Title: dldh (Dihydrolipoyl dehydrogenase), Danio rerio

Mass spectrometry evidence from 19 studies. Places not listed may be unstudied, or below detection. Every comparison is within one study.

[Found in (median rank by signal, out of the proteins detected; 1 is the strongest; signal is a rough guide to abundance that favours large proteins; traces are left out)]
• ventricle: rank 69 of 5000 (1 study)
• atrium: rank 83 of 5300 (1 study)
• heart: rank 84 of 1200 (1 study)
• larval trunk: rank 320 of 5700 (1 study)
• sperm: rank 320 of 4700 (1 study)
• heart atrium: rank 140 of 830 (1 study)
• gut: rank 120 of 480 (1 study)
• larva: rank 400 of 3700 (2 studies, 380 to 410)
• liver: rank 440 of 3000 (2 studies, 280 to 600)
• eye: rank 360 of 1700 (2 studies, 230 to 480)
• tectum and habenula: rank 250 of 720 (1 study)
• heart ventricle: rank 190 of 440 (1 study)
• medulla oblongata: rank 240 of 580 (1 study)
• embryo: rank 390 of 1000 (2 studies, 290 to 500)
• telencephalon: rank 340 of 700 (1 study)
• endothelial cells: rank 610 of 2000 (1 study)
• testis: rank 460 of 1100 (1 study)
• PAC2 cells: rank 1200 of 6400 (1 study)

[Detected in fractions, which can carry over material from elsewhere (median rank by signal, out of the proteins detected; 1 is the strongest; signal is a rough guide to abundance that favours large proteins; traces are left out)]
• retina photoreceptors, outer segments: rank 97 of 1000 (1 study)
• skeletal muscle, mitochondria: rank 120 of 1100 (1 study)